# Danio rerio egfl6, EGF-like-domain, multiple 6

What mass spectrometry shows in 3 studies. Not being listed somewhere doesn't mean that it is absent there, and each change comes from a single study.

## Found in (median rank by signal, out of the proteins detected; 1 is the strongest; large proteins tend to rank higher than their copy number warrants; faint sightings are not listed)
• larva	#680 of 1300 (1 study)
• larval trunk	#3400 of 6800 (1 study)
• embryo	#4500 of 7700 (1 study)